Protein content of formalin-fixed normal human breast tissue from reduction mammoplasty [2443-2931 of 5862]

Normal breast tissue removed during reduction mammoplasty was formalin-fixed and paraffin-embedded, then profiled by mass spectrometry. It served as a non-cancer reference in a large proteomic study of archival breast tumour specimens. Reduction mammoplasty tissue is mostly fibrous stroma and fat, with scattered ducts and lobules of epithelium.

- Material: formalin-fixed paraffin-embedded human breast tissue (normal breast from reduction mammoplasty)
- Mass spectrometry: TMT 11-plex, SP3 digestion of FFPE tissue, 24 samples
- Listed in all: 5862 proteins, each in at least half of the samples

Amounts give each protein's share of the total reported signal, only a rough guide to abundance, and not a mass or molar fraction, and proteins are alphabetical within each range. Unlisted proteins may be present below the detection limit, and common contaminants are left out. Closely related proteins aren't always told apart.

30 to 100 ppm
- Acetoacetyl-CoA synthetase (AACS)
- Angio-associated migratory cell protein (AAMP)
- Alanine--tRNA ligase, mitochondrial (AARS2)
- Alanyl-tRNA editing protein Aarsd1 (AARSD1)
- Lysophosphatidylserine lipase ABHD12 (ABHD12)
- Abl interactor 1 (ABI1)
- Isobutyryl-CoA dehydrogenase, mitochondrial (ACAD8)
- Acetyl-coenzyme A synthetase 2-like, mitochondrial (ACSS1)
- Acyl-CoA synthetase short-chain family member 3, mitochondrial (ACSS3)
- Aminoacylase-1 (ACY1)
- Acylphosphatase-2 (ACYP2)
- 2-aminoethanethiol dioxygenase (ADO)
- ADP-ribosylhydrolase ARH3 (ADPRS)
- Protein argonaute-1 (AGO1)
- Axin interactor, dorsalization-associated protein (AIDA)
- A-kinase anchor protein 13 (AKAP13)
- Aldo-keto reductase family 7 member A3 (AKR7A3)
- Dolichyl-phosphate beta-glucosyltransferase (ALG5)
- RNA demethylase ALKBH5 (ALKBH5)
- Angiogenin (ANG)
- Ankyrin repeat and KH domain-containing protein 1 (ANKHD1)
- AP-1 complex subunit mu-1 (AP1M1)
- Methylthioribulose-1-phosphate dehydratase (APIP)
- RNA helicase aquarius (AQR)
- Serine/threonine-protein kinase A-Raf (ARAF)
- Arf-GAP with Rho-GAP domain, ANK repeat and PH domain-containing protein 1 (ARAP1)
- Rho guanine nucleotide exchange factor 7 (ARHGEF7)
- ADP-ribosylation factor-like protein 6-interacting protein 1 (ARL6IP1)
- Actin-related protein 2/3 complex subunit 5-like protein (ARPC5L)
- Set1/Ash2 histone methyltransferase complex subunit ASH2 (ASH2L)
- Autophagy-related protein 16-1 (ATG16L1)
- Ubiquitin-like-conjugating enzyme ATG3 (ATG3)
- V-type proton ATPase subunit d 1 (ATP6V0D1)
- V-type proton ATPase subunit G 1 (ATP6V1G1)
- V-type proton ATPase subunit H (ATP6V1H)
- Ataxin-2 (ATXN2)
- Methylglutaconyl-CoA hydratase, mitochondrial (AUH)
- BAG family molecular chaperone regulator 1 (BAG1)
- Large proline-rich protein BAG6 (BAG6)
- BAR/IMD domain-containing adapter protein 2 (BAIAP2)
- B-cell receptor-associated protein 29 (BCAP29)
- Pre-mRNA-splicing factor SPF27 (BCAS2)
- D-beta-hydroxybutyrate dehydrogenase, mitochondrial (BDH1)
- Biorientation of chromosomes in cell division protein 1-like 1 (BOD1L1)
- Golgi-resident adenosine 3',5'-bisphosphate 3'-phosphatase (BPNT2)
- Ribosome biogenesis protein BRX1 homolog (BRIX1)
- BRO1 domain-containing protein BROX (BROX)
- Bone marrow stromal antigen 2 (BST2)
- Bystin (BYSL)
- Calretinin (CALB2)
- Adenylyl cyclase-associated protein 2 (CAP2)
- F-actin-uncapping protein LRRC16A (CARMIL1)
- Probable cysteine--tRNA ligase, mitochondrial (CARS2)
- Caspase-6 (CASP6)
- Coiled-coil and C2 domain-containing protein 1B (CC2D1B)
- Coiled-coil domain-containing protein 50 (CCDC50)
- CD109 antigen (CD109)
- Membrane cofactor protein (CD46)
- CD63 antigen (CD63)
- Cadherin-13 (CDH13)
- Cadherin-3 (CDH3)
- Cyclin-dependent kinase 13 (CDK13)
- Cilia- and flagella-associated protein 20 (CFAP20)
- Craniofacial development protein 1 (CFDP1)
- Chromodomain-helicase-DNA-binding protein 2 (CHD2)
- Chromodomain-helicase-DNA-binding protein 8 (CHD8)
- Choline dehydrogenase, mitochondrial (CHDH)
- Charged multivesicular body protein 3 (CHMP3)
- Cysteine and histidine-rich domain-containing protein 1 (CHORDC1)
- CDGSH iron-sulfur domain-containing protein 1 (CISD1)
- Mitochondrial disaggregase (CLPB)
- Putative lipid scramblase CLPTM1 (CLPTM1)
- CCR4-NOT transcription complex subunit 3 (CNOT3)
- Protein canopy homolog 3 (CNPY3)
- Bifunctional coenzyme A synthase (COASY)
- Collagen alpha-3(V) chain (COL5A3)
- Coatomer subunit epsilon (COPE)
- COP9 signalosome complex subunit 6 (COPS6)
- Carboxypeptidase D (CPD)
- Carboxypeptidase Q (CPQ)
- Probable serine carboxypeptidase CPVL (CPVL)
- Cyclic AMP-responsive element-binding protein 1 (CREB1)
- Beta/gamma crystallin domain-containing protein 1 (CRYBG1)
- Casein kinase II subunit beta (CSNK2B)
- Cleavage stimulation factor subunit 1 (CSTF1)
- Collagen triple helix repeat-containing protein 1 (CTHRC1)
- RNA polymerase-associated protein CTR9 homolog (CTR9)
- Homeobox protein cut-like 1 (CUX1)
- NADPH oxidase 2 (CYBB)
- DDB1- and CUL4-associated factor 8 (DCAF8)
- Deoxycytidine kinase (DCK)
- Dynactin subunit 3 (DCTN3)
- DNA damage-binding protein 2 (DDB2)
- DNA damage-inducible transcript 4 protein (DDIT4)
- ATP-dependent RNA helicase DDX39A (DDX39A)
- Probable ATP-dependent RNA helicase DDX41 (DDX41)
- Peroxisomal 2,4-dienoyl-CoA reductase [(3E)-enoyl-CoA-producing] (DECR2)
- Differentially expressed in FDCP 6 homolog (DEF6)
- 2-oxoadipate dehydrogenase complex component E1 (DHTKD1)
- Diablo IAP-binding mitochondrial protein (DIABLO)
- Dimethyladenosine transferase (DIMT1)
- Disks large homolog 1 (DLG1)
- DNA methyltransferase 1-associated protein 1 (DMAP1)
- DnaJ homolog subfamily A member 3, mitochondrial (DNAJA3)
- DnaJ homolog subfamily C member 2 (DNAJC2)
- Deoxyribonuclease-2-alpha (DNASE2)
- Dedicator of cytokinesis protein 1 (DOCK1)
- Dedicator of cytokinesis protein 8 (DOCK8)
- Dipeptidyl peptidase 4 (DPP4)
- Dipeptidyl peptidase 9 (DPP9)
- Dual specificity protein phosphatase 3 (DUSP3)
- Extracellular matrix protein 1 (ECM1)
- Selenocysteine-specific elongation factor (EEFSEC)
- Translation initiation factor eIF2B subunit beta (EIF2B2)
- Eukaryotic translation initiation factor 3 subunit M (EIF3M)
- Endosome/lysosome-associated apoptosis and autophagy regulator 1 (ELAPOR1)
- Elongin-A (ELOA)
- Elongator complex protein 1 (ELP1)
- ER membrane protein complex subunit 1 (EMC1)
- ER membrane protein complex subunit 2 (EMC2)
- Echinoderm microtubule-associated protein-like 3 (EML3)
- Epsin-1 (EPN1)
- Epidermal growth factor receptor substrate 15 (EPS15)
- Epidermal growth factor receptor substrate 15-like 1 (EPS15L1)
- Eosinophil peroxidase (EPX)
- ELKS/Rab6-interacting/CAST family member 1 (ERC1)
- Endoplasmic reticulum lectin 1 (ERLEC1)
- Erlin-1 (ERLIN1)
- Endoplasmic reticulum metallopeptidase 1 (ERMP1)
- Exocyst complex component 3 (EXOC3)
- Exocyst complex component 7 (EXOC7)
- Exocyst complex component 8 (EXOC8)
- Exosome complex component MTR3 (EXOSC6)
- Fatty acid-binding protein, heart (FABP3)
- Oxaloacetate tautomerase FAHD1, mitochondrial (FAHD1)
- Protein NOXP20 (FAM114A1)
- Protein FAM136A (FAM136A)
- Protein FAM3C (FAM3C)
- Protein FAM98A (FAM98A)
- Adrenodoxin, mitochondrial (FDX1)
- Ferrochelatase, mitochondrial (FECH)
- Fibroleukin (FGL2)
- FH1/FH2 domain-containing protein 1 (FHOD1)
- Mitochondrial fission 1 protein (FIS1)
- Peptidyl-prolyl cis-trans isomerase FKBP11 (FKBP11)
- Peptidyl-prolyl cis-trans isomerase FKBP1A (FKBP1A)
- Fructosamine-3-kinase (FN3K)
- RNA-binding protein FXR2 (FXR2)
- FYVE and coiled-coil domain-containing protein 1 (FYCO1)
- Large ribosomal subunit protein mL64 (GADD45GIP1)
- Cyclin-G-associated kinase (GAK)
- Galactose mutarotase (GALM)
- Transcriptional repressor p66-alpha (GATAD2A)
- Transcriptional repressor p66-beta (GATAD2B)
- Glutathione hydrolase 5 proenzyme (GGT5)
- Glia maturation factor gamma (GMFG)
- Guanine nucleotide-binding protein G(i) subunit alpha-3 (GNAI3)
- Guanine nucleotide-binding protein G(q) subunit alpha (GNAQ)
- Guanine nucleotide-binding protein subunit beta-4 (GNB4)
- Golgi phosphoprotein 3 (GOLPH3)
- G patch domain-containing protein 8 (GPATCH8)
- Probable glutathione peroxidase 8 (GPX8)
- Growth factor receptor-bound protein 7 (GRB7)
- GRIP1-associated protein 1 (GRIPAP1)
- Beta-adrenergic receptor kinase 1 (GRK2)
- G-rich sequence factor 1 (GRSF1)
- General transcription factor 3C polypeptide 2 (GTF3C2)
- GTP-binding protein 1 (GTPBP1)
- Guanylate kinase (GUK1)
- Histone H2A type 3 (H2AC25)
- Histone H2B type 1-A (H2BC1)
- Factor VII-activating protease (HABP2)
- Histone acetyltransferase type B catalytic subunit (HAT1)
- Haloacid dehalogenase-like hydrolase domain-containing protein 2 (HDHD2)
- Haloacid dehalogenase-like hydrolase domain-containing 5 (HDHD5)
- E3 ubiquitin-protein ligase HECTD1 (HECTD1)
- Huntingtin-interacting protein 1 (HIP1)
- Porphobilinogen deaminase (HMBS)
- Heme oxygenase 1 (HMOX1)
- (3R)-3-hydroxyacyl-CoA dehydrogenase (HSD17B8)
- Heat shock 70 kDa protein 14 (HSPA14)
- Serine protease HTRA1 (HTRA1)
- Iron-sulfur cluster assembly factor IBA57, mitochondrial (IBA57)
- Interferon-induced protein with tetratricopeptide repeats 3 (IFIT3)
- Insulin-like growth factor-binding protein 7 (IGFBP7)
- Immunoglobulin lambda constant 7 (IGLC7)
- Immunoglobulin lambda variable 4-69 (IGLV4-69)
- 2-hydroxyacyl-CoA lyase 2 (ILVBL)
- Integrator complex subunit 1 (INTS1)
- Interferon regulatory factor 2-binding protein 1 (IRF2BP1)
- Interferon regulatory factor 2-binding protein 2 (IRF2BP2)
- Integrin alpha-X (ITGAX)
- Inosine triphosphate pyrophosphatase (ITPA)
- Jupiter microtubule associated homolog 1 (JPT1)
- Kinesin-like protein KIF21A (KIF21A)
- Kinesin light chain 2 (KLC2)
- Kinesin light chain 4 (KLC4)
- Importin subunit alpha-4 (KPNA3)
- Kynurenine--oxoglutarate transaminase 3 (KYAT3)
- Laminin subunit alpha-3 (LAMA3)
- Laminin subunit beta-3 (LAMB3)
- Ribosomal biogenesis protein LAS1L (LAS1L)
- Inner nuclear membrane protein Man1 (LEMD3)
- Galectin-9 (LGALS9)
- Protein lin-7 homolog C (LIN7C)
- Lipase maturation factor 2 (LMF2)
- Endoplasmic reticulum junction formation protein lunapark (LNPK)
- Leucine-rich repeat-containing protein 15 (LRRC15)
- Large subunit GTPase 1 homolog (LSG1)
- Protein LSM14 homolog A (LSM14A)
- Protein LSM14 homolog B (LSM14B)
- U6 snRNA-associated Sm-like protein LSm7 (LSM7)
- Lipolysis-stimulated lipoprotein receptor (LSR)
- Latexin (LXN)
- Cation-dependent mannose-6-phosphate receptor (M6PR)
- Lysosomal alpha-mannosidase (MAN2B1)
- Microtubule-associated protein 1A (MAP1A)
- Dual specificity mitogen-activated protein kinase kinase 2 (MAP2K2)
- MAP kinase-activated protein kinase 2 (MAPKAPK2)
- Serine/threonine-protein kinase MARK2 (MARK2)
- Methyl-CpG-binding domain protein 2 (MBD2)
- Methionine aminopeptidase 1 (METAP1)
- Microfibrillar-associated protein 2 (MFAP2)
- Microsomal glutathione S-transferase 1 (MGST1)
- Protein MIX23 (MIX23)
- Melanophilin (MLPH)
- Stromelysin-3 (MMP11)
- 72 kDa type IV collagenase (MMP2)
- Multiple myeloma tumor-associated protein 2 (MMTAG2)
- MOB kinase activator 1B (MOB1B)
- DNA-3-methyladenine glycosylase (MPG)
- Macrophage mannose receptor 1 (MRC1)
- Large ribosomal subunit protein bL19m (MRPL19)
- Large ribosomal subunit protein uL2m (MRPL2)
- Large ribosomal subunit protein uL22m (MRPL22)
- Large ribosomal subunit protein mL37 (MRPL37)
- Large ribosomal subunit protein mL39 (MRPL39)
- Large ribosomal subunit protein mL40 (MRPL40)
- Large ribosomal subunit protein mL44 (MRPL44)
- Large ribosomal subunit protein uL29m (MRPL47)
- Small ribosomal subunit protein uS11m (MRPS11)
- Small ribosomal subunit protein uS12m (MRPS12)
- Small ribosomal subunit protein mS23 (MRPS23)
- Small ribosomal subunit protein mS34 (MRPS34)
- Ribosome-recycling factor, mitochondrial (MRRF)
- Metallothionein-1F (MT1F)
- Serine/threonine-protein kinase mTOR (MTOR)
- Mucin-1 (MUC1)
- MYG1 exonuclease (MYG1)
- Unconventional myosin-Ig (MYO1G)
- Marginal zone B- and B1-cell-specific protein (MZB1)
- N-alpha-acetyltransferase 50 (NAA50)
- Gamma-soluble NSF attachment protein (NAPG)
- Arylamine N-acetyltransferase 1 (NAT1)
- NAD(P)H-hydrate epimerase (NAXE)
- Nibrin (NBN)
- Nuclear cap-binding protein subunit 2 (NCBP2)
- Putative neutrophil cytosol factor 1B (NCF1B)
- SH2/SH3 adapter protein NCK1 (NCK1)
- Nuclear receptor corepressor 1 (NCOR1)
- Cytochrome c oxidase subunit NDUFA4 (NDUFA4)
- NADH dehydrogenase [ubiquinone] 1 alpha subcomplex subunit 5 (NDUFA5)
- NADH dehydrogenase [ubiquinone] 1 alpha subcomplex subunit 7 (NDUFA7)
- NADH dehydrogenase [ubiquinone] 1 beta subcomplex subunit 5, mitochondrial (NDUFB5)
- NADH dehydrogenase [ubiquinone] iron-sulfur protein 7, mitochondrial (NDUFS7)
- Negative elongation factor A (NELFA)
- Negative elongation factor B (NELFB)
- Nuclear factor 1 A-type (NFIA)
- Nuclear factor 1 B-type (NFIB)
- Nuclear factor NF-kappa-B p105 subunit (NFKB1)
- Na(+)/H(+) exchange regulatory cofactor NHE-RF2 (NHERF2)
- NHL repeat-containing protein 2 (NHLRC2)
- NHS-like protein 3 (NHSL3)
- NIF3-like protein 1 (NIF3L1)
- Protein NipSnap homolog 1 (NIPSNAP1)
- NF-kappa-B-repressing factor (NKRF)
- RNA-binding protein NOB1 (NOB1)
- Nucleolar complex protein 3 homolog (NOC3L)
- U3 small nucleolar RNA-associated protein NOL7 (NOL7)
- Nucleolar protein 16 (NOP16)
- Probable aminopeptidase NPEPL1 (NPEPL1)
- Neuroplastin (NPTN)
- GTPase NRas (NRAS)
- Nardilysin (NRDC)
- 5'-nucleotidase domain-containing protein 1 (NT5DC1)
- NEDD8 ultimate buster 1 (NUB1)
- Diphosphoinositol polyphosphate phosphohydrolase 1 (NUDT3)
- Protein numb homolog (NUMB)
- Nuclear pore complex protein Nup107 (NUP107)
- Nucleoporin NUP35 (NUP35)
- Nucleoporin p54 (NUP54)
- Nuclear pore complex protein Nup88 (NUP88)
- Nuclear transport factor 2 (NUTF2)
- Optineurin (OPTN)
- Oxysterol-binding protein-related protein 8 (OSBPL8)
- Prolyl 3-hydroxylase 3 (P3H3)
- Poly(A) polymerase alpha (PAPOLA)
- Paired box protein Pax-8 (PAX8)
- Protein PBDC1 (PBDC1)
- Pericentriolar material 1 protein (PCM1)
- Platelet endothelial cell adhesion molecule (PECAM1)
- Protein pelota homolog (PELO)
- Proline-, glutamic acid- and leucine-rich protein 1 (PELP1)
- Prefoldin subunit 1 (PFDN1)
- 6-phosphofructo-2-kinase/fructose-2,6-bisphosphatase 2 (PFKFB2)
- Glucose 1,6-bisphosphate synthase (PGM2L1)
- Glycerol-3-phosphate phosphatase (PGP)
- Progesterone receptor (PGR)
- PHD finger protein 14 (PHF14)
- Phosphatidylinositol 5-phosphate 4-kinase type-2 alpha (PIP4K2A)
- Phosphatidylinositol 5-phosphate 4-kinase type-2 gamma (PIP4K2C)
- Serine/threonine-protein kinase N2 (PKN2)
- 1-phosphatidylinositol 4,5-bisphosphate phosphodiesterase delta-1 (PLCD1)
- 5'-3' exonuclease PLD3 (PLD3)
- Pleckstrin (PLEK)
- Pleckstrin homology domain-containing family O member 2 (PLEKHO2)
- Procollagen-lysine,2-oxoglutarate 5-dioxygenase 2 (PLOD2)
- Phospholipid transfer protein (PLTP)
- Bifunctional polynucleotide phosphatase/kinase (PNKP)
- RNA-binding protein PNO1 (PNO1)
- Patatin-like phospholipase domain-containing protein 6 (PNPLA6)
- Podocan (PODN)
- Podocalyxin (PODXL)
- Protein O-glucosyltransferase 3 (POGLUT3)
- DNA polymerase delta subunit 3 (POLD3)
- DNA-directed RNA polymerase I subunit RPA1 (POLR1A)
- DNA-directed RNA polymerase I subunit RPA49 (POLR1E)
- DNA-directed RNA polymerase I subunit RPA34 (POLR1G)
- DNA-directed RNA polymerases I, II, and III subunit RPABC1 (POLR2E)
- DNA-directed RNA polymerase III subunit RPC1 (POLR3A)
- Serum paraoxonase/arylesterase 1 (PON1)
- Inorganic pyrophosphatase 2, mitochondrial (PPA2)
- Liprin-alpha-1 (PPFIA1)
- Liprin-beta-1 (PPFIBP1)
- Periphilin-1 (PPHLN1)
- Peptidyl-prolyl cis-trans isomerase-like 1 (PPIL1)
- Peptidyl-prolyl cis-trans isomerase-like 4 (PPIL4)
- Serine/threonine-protein phosphatase PP1-beta catalytic subunit (PPP1CB)
- Serine/threonine-protein phosphatase 2A catalytic subunit alpha isoform (PPP2CA)
- Serine/threonine-protein phosphatase 6 catalytic subunit (PPP6C)
- Palmitoyl-protein thioesterase 1 (PPT1)
- Peptidylprolyl isomerase domain and WD repeat-containing protein 1 (PPWD1)
- PRA1 family protein 2 (PRAF2)
- Guanine nucleotide-exchange factor SEC12 (PREB)
- 26S proteasome non-ATPase regulatory subunit 10 (PSMD10)
- Small ribosomal subunit protein mS39 (PTCD3)
- Prostaglandin E synthase 2 (PTGES2)
- Focal adhesion kinase 1 (PTK2)
- Prothymosin alpha (PTMA)
- Tyrosine-protein phosphatase non-receptor type 12 (PTPN12)
- Pumilio homolog 3 (PUM3)
- Pseudouridylate synthase 7 homolog (PUS7)
- Peroxidasin homolog (PXDN)
- Pyrroline-5-carboxylate reductase 3 (PYCR3)
- Pregnancy zone protein (PZP)
- Ras-related protein Rab-27A (RAB27A)
- Ras-related protein Rab-33A (RAB33A)
- Ras-related protein Rab-3D (RAB3D)
- Ras-related protein Rab-9A (RAB9A)
- Rab GTPase-activating protein 1 (RABGAP1)
- Rab-like protein 3 (RABL3)
- Ras-related protein Ral-B (RALB)
- Ral GTPase-activating protein subunit beta (RALGAPB)
- Rap1 GTPase-GDP dissociation stimulator 1 (RAP1GDS1)
- Histone-binding protein RBBP4 (RBBP4)
- Serine hydrolase RBBP9 (RBBP9)
- RNA-binding protein 3 (RBM3)
- RNA-binding protein 42 (RBM42)
- RNA-binding motif, single-stranded-interacting protein 1 (RBMS1)
- Retinol dehydrogenase 11 (RDH11)
- Retinol dehydrogenase 14 (RDH14)
- Replication factor C subunit 2 (RFC2)
- Replication factor C subunit 5 (RFC5)
- Raftlin (RFTN1)
- 2-iminobutanoate/2-iminopropanoate deaminase (RIDA)
- Regulator of microtubule dynamics protein 3 (RMDN3)
- Ribosomal protein uL30-like (RPL7L1)
- Ribonuclease P protein subunit p30 (RPP30)
- Ribosomal protein S6 kinase alpha-5 (RPS6KA5)
- RRP15-like protein (RRP15)
- Ribosomal RNA processing protein 1 homolog B (RRP1B)
- Arginine/serine-rich coiled-coil protein 2 (RSRC2)
- Protein S100-P (S100P)
- SAP30-binding protein (SAP30BP)
- Small COPII coat GTPase SAR1B (SAR1B)
- SR-related and CTD-associated factor 4 (SCAF4)
- Secretory carrier-associated membrane protein 1 (SCAMP1)
- Secretory carrier-associated membrane protein 2 (SCAMP2)
- Secernin-2 (SCRN2)
- Protein SDA1 homolog (SDAD1)
- 45 kDa calcium-binding protein (SDF4)
- Signal peptidase complex catalytic subunit SEC11A (SEC11A)
- SEC14-like protein 2 (SEC14L2)
- Protein transport protein Sec61 subunit alpha isoform 1 (SEC61A1)
- Septin-10 (SEPTIN10)
- Small EDRK-rich factor 2 (SERF2)
- Serpin B8 (SERPINB8)
- Splicing factor 3B subunit 6 (SF3B6)
- Secreted frizzled-related protein 4 (SFRP4)
- Sphingosine-1-phosphate lyase 1 (SGPL1)
- Shiftless antiviral inhibitor of ribosomal frameshifting protein (SHFL)
- Serine hydroxymethyltransferase, cytosolic (SHMT1)
- Neutral amino acid transporter B(0) (SLC1A5)
- Mitochondrial carnitine/acylcarnitine carrier protein (SLC25A20)
- Mitochondrial glutamate carrier 1 (SLC25A22)
- Solute carrier family 2, facilitated glucose transporter member 1 (SLC2A1)
- Choline transporter-like protein 2 (SLC44A2)
- Kanadaptin (SLC4A1AP)
- SWI/SNF-related matrix-associated actin-dependent regulator of chromatin subfamily A member 1 (SMARCA1)
- Synaptosomal-associated protein 23 (SNAP23)
- Alpha-synuclein (SNCA)
- U2 small nuclear ribonucleoprotein B'' (SNRPB2)
- Sequestosome-1 (SQSTM1)
- Signal recognition particle 19 kDa protein (SRP19)
- SRSF protein kinase 2 (SRPK2)
- Sushi repeat-containing protein SRPX2 (SRPX2)
- Cohesin subunit SA-1 (STAG1)
- Signal transducer and activator of transcription 2 (STAT2)
- Serine/threonine-protein kinase 26 (STK26)
- Serine/threonine-protein kinase 3 (STK3)
- Spermatid perinuclear RNA-binding protein (STRBP)
- Inactive C-alpha-formylglycine-generating enzyme 2 (SUMF2)
- Small ubiquitin-related modifier 1 (SUMO1)
- ATP-dependent RNA helicase SUPV3L1, mitochondrial (SUPV3L1)
- Sushi domain-containing protein 2 (SUSD2)
- Tyrosine-protein kinase SYK (SYK)
- Transforming acidic coiled-coil-containing protein 1 (TACC1)
- Tumor-associated calcium signal transducer 2 (TACSTD2)
- Serine/threonine-protein kinase TAO3 (TAOK3)
- Threonine--tRNA ligase, mitochondrial (TARS2)
- Deoxyribonuclease TATDN1 (TATDN1)
- TBC1 domain family member 10B (TBC1D10B)
- TBC1 domain family member 4 (TBC1D4)
- TBC1 domain family member 9B (TBC1D9B)
- FAST kinase domain-containing protein 4 (TBRG4)
- Cytotoxic granule associated RNA binding protein TIA1 (TIA1)
- Mitochondrial import inner membrane translocase subunit Tim13 (TIMM13)
- Metalloproteinase inhibitor 3 (TIMP3)
- Transmembrane 9 superfamily member 4 (TM9SF4)
- Translation machinery-associated protein 16 (TMA16)
- Transmembrane emp24 domain-containing protein 5 (TMED5)
- Transmembrane protein 230 (TMEM230)
- Protein disulfide-isomerase TMX3 (TMX3)
- Transportin-3 (TNPO3)
- Toll-interacting protein (TOLLIP)
- Quinone oxidoreductase PIG3 (TP53I3)
- Thiopurine S-methyltransferase (TPMT)
- Targeting protein for Xklp2 (TPX2)
- Tripartite motif-containing protein 29 (TRIM29)
- TRIO and F-actin-binding protein (TRIOBP)
- Telomerase RNA component interacting RNase (TRIR)
- Transformation/transcription domain-associated protein (TRRAP)
- Thiosulfate:glutathione sulfurtransferase (TSTD1)
- Thioredoxin domain-containing protein 17 (TXNDC17)
- Thioredoxin reductase 2, mitochondrial (TXNRD2)
- Thymidylate synthase (TYMS)
- Uveal autoantigen with coiled-coil domains and ankyrin repeats (UACA)
- Ubiquitin-conjugating enzyme E2 K (UBE2K)
- Ubiquitin-conjugating enzyme E2 T (UBE2T)
- UBX domain-containing protein 1 (UBXN1)
- UBX domain-containing protein 6 (UBXN6)
- Ubiquitin carboxyl-terminal hydrolase isozyme L5 (UCHL5)
- Ubiquitin-fold modifier-conjugating enzyme 1 (UFC1)
- Ubiquitin-fold modifier 1 (UFM1)
- E3 ubiquitin-protein ligase UHRF1 (UHRF1)
- Regulator of nonsense transcripts 2 (UPF2)
- Cytochrome b-c1 complex subunit 6, mitochondrial (UQCRH)
- Cytochrome b-c1 complex subunit 8 (UQCRQ)
- Ubiquitin carboxyl-terminal hydrolase 15 (USP15)
- Ubiquitin carboxyl-terminal hydrolase 24 (USP24)
- Ubiquitin carboxyl-terminal hydrolase 47 (USP47)
- Protein VAC14 homolog (VAC14)
- Vesicle-associated membrane protein 2 (VAMP2)
- Vesicle-associated membrane protein 8 (VAMP8)
- Deubiquitinating protein VCPIP1 (VCPIP1)
- Vitamin K epoxide reductase complex subunit 1 (VKORC1)
- Vacuolar protein-sorting-associated protein 36 (VPS36)
- Vacuolar protein sorting-associated protein 45 (VPS45)
- Serine/threonine-protein kinase VRK1 (VRK1)
- Vesicle transport through interaction with t-SNAREs homolog 1B (VTI1B)
- WAS protein family homolog 2 (WASH2P)
- WD repeat-containing protein 44 (WDR44)
- WD repeat-containing protein 46 (WDR46)
- Wolframin (WFS1)
- YTH domain-containing family protein 3 (YTHDF3)
- Zinc finger CCCH domain-containing protein 4 (ZC3H4)
- Zinc finger CCHC domain-containing protein 8 (ZCCHC8)
- Zinc finger matrin-type protein 2 (ZMAT2)
- E3 ubiquitin-protein ligase ZNF598 (ZNF598)